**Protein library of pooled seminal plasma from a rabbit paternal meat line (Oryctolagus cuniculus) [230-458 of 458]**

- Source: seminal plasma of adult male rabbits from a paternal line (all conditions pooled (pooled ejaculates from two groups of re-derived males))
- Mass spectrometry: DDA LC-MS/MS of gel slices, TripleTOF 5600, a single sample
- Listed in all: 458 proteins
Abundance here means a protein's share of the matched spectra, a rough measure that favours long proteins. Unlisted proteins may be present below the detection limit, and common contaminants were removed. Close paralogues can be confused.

- Cysteine and glycine-rich protein 1 (CSRP1)  720 ppm
- Phospholipid scramblase (PLSCR1)  720 ppm
- Delta-aminolevulinic acid dehydratase (ALAD)  720 ppm
- Histidine-rich glycoprotein (HRG)  720 ppm
- Ferritin light chain (FTL)  720 ppm
- Brain abundant membrane attached signal protein 1 (BASP1)  720 ppm
- Profilin (PFN1)  720 ppm
- Protein-L-isoaspartate O-methyltransferase (PCMT1)  720 ppm
- Ras-related protein Rab-25 (RAB11B)  720 ppm
- 14-3-3 protein theta (YWHAQ)  720 ppm
- Transgelin (TAGLN2)  720 ppm
- Uncharacterized protein (A0A5F9DN87)  720 ppm
- Superoxide dismutase [Cu-Zn] (SOD1)  720 ppm
- Glutathione peroxidase (GPX3)  720 ppm
- thioredoxin-dependent peroxiredoxin (PRDX4)  720 ppm
- Dehydrogenase/reductase SDR family member 6 (BDH2)  720 ppm
- Adenosylhomocysteinase (AHCY)  720 ppm
- ATP-dependent (S)-NAD(P)H-hydrate dehydratase (CARKD)  720 ppm
- cAMP-dependent protein kinase type II-alpha regulatory subunit (PRKAR2A)  720 ppm
- Neprilysin (MME)  720 ppm
- Zonadhesin (ZAN)  720 ppm
- Methanethiol oxidase (SELENBP1)  720 ppm
- Thioredoxin-interacting protein (TXNIP)  720 ppm
- Uncharacterized protein (A0A5F9DQ70)  620 ppm
- Elongation factor 1-gamma (EEF1G)  620 ppm
- Vitamin D-binding protein (GC)  620 ppm
- Uteroglobin (SCGB1A1)  620 ppm
- Nucleoredoxin (NXN)  620 ppm
- Osteopontin (SPP1)  620 ppm
- Purine nucleoside phosphorylase (PNP)  620 ppm
- Tropomyosin alpha-3 chain (LOC100349893)  620 ppm
- Cystatin domain-containing protein (G1TMP2)  620 ppm
- Protein S100-A9 (S100A9)  620 ppm
- Ribose-5-phosphate isomerase (RPIA)  620 ppm
- Ras-related protein Rab-7a (RAB7A)  620 ppm
- Di-N-acetylchitobiase (CTBS)  620 ppm
- ADF-H domain-containing protein (DSTN)  620 ppm
- V-type proton ATPase catalytic subunit A (ATP6V1A)  620 ppm
- GTP-binding nuclear protein Ran (RAN)  620 ppm
- Annexin (ANXA3)  620 ppm
- Ubiquitin carboxyl-terminal hydrolase (UCHL3)  620 ppm
- Ras-related protein Rab-2A (RAB2A)  620 ppm
- Phosphoserine phosphatase (PSPH)  620 ppm
- Thioredoxin domain-containing protein 17 (TXNDC17)  620 ppm
- Dipeptidyl peptidase 3 (DPP3)  620 ppm
- Platelet-activating factor acetylhydrolase IB subunit alpha1 (PAFAH1B3)  620 ppm
- Fetuin B (FETUB)  620 ppm
- Glia-derived nexin (SERPINE2)  620 ppm
- Glutathione synthetase (GSS)  620 ppm
- Cytosol aminopeptidase (LAP3)  620 ppm
- Milk fat globule EGF and factor V/VIII domain containing (A0A5F9DU18)  620 ppm
- Phospholipid-transporting ATPase (ATP11A)  620 ppm
- Calcyclin-binding protein (LOC100344315)  620 ppm
- Plastin-3 (PLS3)  620 ppm
- N-acetylglucosamine-6-sulfatase (GNS)  620 ppm
- alpha-L-fucosidase (FUCA1)  620 ppm
- Ephrin-A1 (EFNA1)  620 ppm
- Carboxypeptidase D (CPD)  620 ppm
- Ubiquitin-conjugating enzyme E2 N (LOC100343655)  620 ppm
- Proteasome subunit beta (PSMB4)  620 ppm
- CXXC motif containing zinc binding protein (CZIB)  620 ppm
- IST1 homolog (IST1)  620 ppm
- Bleomycin hydrolase (BLMH)  510 ppm
- Hemoglobin subunit alpha-1/2 (P01948)  510 ppm
- Hemoglobin subunit beta-1/2 (HBB1)  510 ppm
- Sortilin-related receptor (SORL1)  510 ppm
- D-dopachrome decarboxylase (LOC100359341)  510 ppm
- Ig-like domain-containing protein (G1SKI3)  510 ppm
- Protein S100-A12 (S100A12)  510 ppm
- Ig kappa chain b5 variant C region (P03984)  510 ppm
- Ectonucleotide pyrophosphatase/phosphodiesterase family member 5 (ENPP5)  510 ppm
- Vascular permeability factor (VEGFA)  510 ppm
- Protein S100 (S100A8)  510 ppm
- N-acyl-aliphatic-L-amino acid amidohydrolase (ACY1)  510 ppm
- Ig-like domain-containing protein (A0A5F9DB98)  510 ppm
- Uncharacterized protein (LOC108178086)  510 ppm
- Tubulin alpha chain (LOC100350027)  510 ppm
- Binder of sperm protein homolog 1 (BSPH1)  510 ppm
- Phosphoglucomutase-1 (PGM1)  510 ppm
- Transmembrane protease serine 2 (TMPRSS2)  510 ppm
- Phospholipase B-like (PLBD2)  510 ppm
- Rab GDP dissociation inhibitor (GDI2)  510 ppm
- Bactericidal permeability-increasing protein (BPI)  510 ppm
- Serine/threonine-protein phosphatase 2A activator (PTPA)  510 ppm
- Monocyte differentiation antigen CD14 (CD14)  510 ppm
- Calreticulin (CALR)  510 ppm
- Pyridoxal kinase (PDXK)  510 ppm
- Cysteine rich secretory protein 2 (CRISP2)  510 ppm
- Coactosin-like protein (G1T823)  510 ppm
- Glutaminyl-peptide cyclotransferase (QPCT)  510 ppm
- Cysteine rich secretory protein 3 (CRISP3)  510 ppm
- Polyadenylate-binding protein (PABPC1)  510 ppm
- Myosin-9 (MYH9)  510 ppm
- Alpha-1,4 glucan phosphorylase (PYGB)  510 ppm
- Dynactin subunit 2 (DCTN2)  510 ppm
- Ceruloplasmin (CP)  510 ppm
- Proteasome subunit alpha type (PSMA5)  510 ppm
- small monomeric GTPase (KRAS)  510 ppm
- Dihydropteridine reductase (A0A0D3RIY6)  510 ppm
- Ferritin (A0A5F9CKE3)  510 ppm
- Uromodulin (UMOD)  510 ppm
- G protein subunit beta 1 (GNB1)  510 ppm
- Serpin domain-containing protein (G1SQG6)  510 ppm
- Cathepsin D (A5HC45)  510 ppm
- Pyruvate kinase PKM (PKM)  410 ppm
- GST C-terminal domain-containing protein (G1SXP3)  410 ppm
- Glutathione S-transferase Yc (Q08862)  410 ppm
- L-lactate dehydrogenase A chain (LDHA)  410 ppm
- Plastin 1 (PLS1)  410 ppm
- Alpha-mannosidase (G1T6Q6)  410 ppm
- Hexosyltransferase (B3GALT5)  410 ppm
- Testis expressed 101 (TEX101)  410 ppm
- Chromosome 16 open reading frame 89 (C16orf89)  410 ppm
- Kazal-like domain-containing protein (SPINK2)  410 ppm
- Annexin (ANXA4)  410 ppm
- Lipocalin/cytosolic fatty-acid binding domain-containing protein (G1U047)  410 ppm
- small monomeric GTPase (RAB5C)  410 ppm
- Sushi domain-containing protein (A0A5F9CVI4)  410 ppm
- Filamin-B (FLNB)  410 ppm
- Uteroglobin (Q8WMS2)  410 ppm
- F-actin cross-linking protein (ACTN3)  410 ppm
- Pro-epidermal growth factor (EGF)  410 ppm
- Choline transporter-like protein 4 (SLC44A4)  410 ppm
- adenine phosphoribosyltransferase (A0A5F9D5N1)  410 ppm
- Uncharacterized protein (A0A5F9CF31)  410 ppm
- 3alpha/17beta/20alpha-hydroxysteroid dehydrogenase (AKR1C32)  410 ppm
- Lymphocyte antigen 75 (LY75)  410 ppm
- Dipeptidase (DPEP2)  410 ppm
- Intercellular adhesion molecule 1 (ICAM1)  410 ppm
- Matrix metallopeptidase 7 (MMP7)  410 ppm
- N-acetylneuraminate-9-phosphate synthase (NANS)  410 ppm
- Dehydrogenase/reductase SDR family member 11 (DHRS11)  410 ppm
- ABC transporter domain-containing protein (G1U0R8)  410 ppm
- Metallo-beta-lactamase domain-containing protein (G1U5N5)  410 ppm
- Actin-related protein 2/3 complex subunit 4 (ARPC4)  410 ppm
- AHNAK nucleoprotein (G1U7K4)  410 ppm
- Thioredoxin (TXN)  410 ppm
- ATP-dependent 6-phosphofructokinase, platelet type (PFKP)  410 ppm
- 72 kDa type IV collagenase (MMP2)  410 ppm
- Bifunctional purine biosynthesis protein ATIC (ATIC)  410 ppm
- Cathepsin F (CTSF)  410 ppm
- Oligoribonuclease, mitochondrial (REXO2)  410 ppm
- Heat shock protein beta-1 (HSPB1)  410 ppm
- Serpin B6 (SERPINB6)  410 ppm
- N-sulfoglucosamine sulfohydrolase (A0A5F9DID3)  410 ppm
- Carnosine dipeptidase 1 (CNDP1)  410 ppm
- Acid ceramidase (ASAH1)  410 ppm
- Antithrombin-III (SERPINC1)  410 ppm
- Cytosolic non-specific dipeptidase (CNDP2)  410 ppm
- Actin related protein 3 (ACTR3)  410 ppm
- Calcium binding protein 39 (CAB39)  410 ppm
- Ras GTPase-activating-like protein IQGAP1 (IQGAP1)  310 ppm
- Beta-2-microglobulin (B2M)  310 ppm
- NAD(P)H dehydrogenase [quinone] 1 (NQO1)  310 ppm
- Complement C3 alpha chain (C3)  310 ppm
- Lambda-crystallin (CRYL1)  310 ppm
- Retinoic acid receptor responder 1 (RARRES1)  310 ppm
- Trafficking from ER to golgi regulator (TFG)  310 ppm
- Sodium/potassium-transporting ATPase subunit alpha-1 (ATP1A1)  310 ppm
- Lipophilin AL (LOC100008792)  310 ppm
- Scavenger receptor cysteine-rich domain-containing protein DMBT1 (Dmbt1)  310 ppm
- Acyl-CoA-binding protein (DBI)  310 ppm
- Calpain small subunit 1 (CAPNS1)  310 ppm
- Histone H3.3 (H3-3A)  310 ppm
- Antimicrobial protein CAP18 (CAP18)  310 ppm
- Tryptophan--tRNA ligase, cytoplasmic (WARS1)  310 ppm
- Pancreatic triacylglycerol lipase (PNLIP)  310 ppm
- Thioredoxin domain containing 11 (TXNDC11)  310 ppm
- Heat shock protein family A (Hsp70) member 1 like (HSPA1L)  310 ppm
- Ig-like domain-containing protein (A0A5F9CC29)  310 ppm
- Fructose-bisphosphate aldolase (ALDOC)  310 ppm
- Guanine nucleotide-binding protein G(i) subunit alpha-2 (GNAI2)  310 ppm
- Macrophage-capping protein (CAPG)  310 ppm
- Prominin 1 (PROM1)  310 ppm
- Protein phosphatase 1 regulatory subunit 7 (PPP1R7)  310 ppm
- Osteoclast-stimulating factor 1 (OSTF1)  310 ppm
- Filamin A, alpha isoform 2 (Predicted) (FLNA)  310 ppm
- SEC14 like lipid binding 2 (SEC14L2)  310 ppm
- Ubiquitin-conjugating enzyme E2 K (UBE2K)  310 ppm
- Peptidyl-prolyl cis-trans isomerase (PPIB)  310 ppm
- Immunoglobulin superfamily containing leucine-rich repeat protein (ISLR)  310 ppm
- CD59 glycoprotein (CD59)  310 ppm
- Isoamyl acetate-hydrolyzing esterase 1 homolog (IAH1)  310 ppm
- Acyl-protein thioesterase 1 (O77820)  310 ppm
- Ribosyldihydronicotinamide dehydrogenase [quinone] (NQO2)  310 ppm
- Uncharacterized protein (LOC103345049)  310 ppm
- Latexin (LXN)  310 ppm
- Sepiapterin reductase (SPR)  310 ppm
- F-actin-capping protein subunit alpha (CAPZA1)  310 ppm
- Guanine nucleotide-binding protein G(s) subunit alpha (LOC100008904)  310 ppm
- Discoidin domain receptor tyrosine kinase 1 (DDR1)  310 ppm
- Platelet-activating factor acetylhydrolase IB subunit alpha2 (PAFAH1B2)  310 ppm
- Catechol O-methyltransferase (COMT)  310 ppm
- SCP domain-containing protein (A0A5F9DRM0)  310 ppm
- Epididymal protein 13 (EDDM13)  310 ppm
- Copper transport protein ATOX1 (ATOX1)  310 ppm
- Jacalin-type lectin domain-containing protein (A0A5F9DFW6)  310 ppm
- Ribulose-phosphate 3-epimerase (RPE)  310 ppm
- Thioredoxin domain-containing protein 17 (LOC100356809)  310 ppm
- MOB kinase activator 1B (MOB1B)  310 ppm
- S-formylglutathione hydrolase (ESD)  310 ppm
- 3'(2'),5'-bisphosphate nucleotidase 1 (BPNT1)  310 ppm
- small monomeric GTPase (RAB10)  310 ppm
- Beta-hexosaminidase (HEXA)  310 ppm
- Glyceraldehyde-3-phosphate dehydrogenase, testis-specific (GAPDHS)  310 ppm
- Tyrosine 3-monooxygenase/tryptophan 5-monooxygenase activation protein eta (YWHAH)  310 ppm
- Triokinase/FMN cyclase (TKFC)  310 ppm
- S-adenosylmethionine synthase (MAT2A)  310 ppm
- Quinone oxidoreductase (CRYZ)  310 ppm
- EGF-like domain-containing protein (G1T0H5)  310 ppm
- Aminopeptidase B (RNPEP)  310 ppm
- Fertilin alpha subunit (ADAM1A)  310 ppm
- MD-2-related lipid-recognition domain-containing protein (GM2A)  310 ppm
- Ras-related protein Rab-14 (RAB14)  310 ppm
- Protein disulfide-isomerase A6 (PDIA6)  310 ppm
- Platelet-activating factor acetylhydrolase (PAFAH2)  310 ppm
- UMP-CMP kinase (CMPK1)  310 ppm
- Bifunctional phosphoribosylaminoimidazole carboxylase/phosphoribosylaminoimidazole succinocarboxamide synthetase (PAICS)  310 ppm
- Leucine-rich repeat-containing protein 57 (LRRC57)  310 ppm
- Importin-5 (IPO5)  310 ppm
- Serpin domain-containing protein (LOC100339150)  310 ppm
- Syntaxin binding protein 2 (STXBP2)  310 ppm
- Hsc70-interacting protein (ST13)  310 ppm
- AP complex subunit beta (AP1B1)  310 ppm
- hexokinase (HK1)  310 ppm
- Gamma-glutamylcyclotransferase (GGCT)  310 ppm
- Phosphomannomutase (PMM2)  310 ppm
- Inosine triphosphate pyrophosphatase (ITPA)  310 ppm
- Neutrophil antibiotic peptide NP-5 (P07466)  310 ppm